Intraflagellar transport protein 70B (Ift70b), Mus musculus [Q9CY00]

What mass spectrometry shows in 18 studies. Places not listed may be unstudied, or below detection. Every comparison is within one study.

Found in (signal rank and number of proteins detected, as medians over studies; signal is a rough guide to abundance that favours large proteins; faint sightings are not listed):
alveolar type 2 cells	no. 1600 of 3700 (1 study)
MIN6 cells	no. 2900 of 8300 (1 study)
nucleus pulposus	no. 2600 of 4300 (1 study)
astrocytes	no. 3600 of 6800 (2 studies, 3400 to 3800)
retina	no. 4000 of 7300 (1 study)
brain endothelial cells	no. 4000 of 7200 (1 study)
striatum	no. 4500 of 8800 (1 study)
lung	no. 5200 of 8500 (2 studies, 4900 to 5500)
hippocampus	no. 4900 of 7300 (1 study)
brain	no. 5800 of 9900 (1 study)
thalamus	no. 5600 of 8800 (1 study)
kidney	no. 5800 of 9200 (2 studies, 5500 to 6200)
liver	no. 7100 of 11000 (1 study)

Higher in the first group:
4 weeks vs 1 week of age, in brain of C57BL/6J mice: 2.7x (n=9)
tirapazamine-resistant subline (kept in 5 µM tirapazamine) vs parental line, in mouse MH22a hepatoma cells: 1.4x (n=3)

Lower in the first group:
Pkp2 conditional knockout vs control, in right ventricle of mice: 1.8x (n=5)
Mov10l1 conditional knockout vs littermate control, in testes of adult mice: 1.6x (n=5)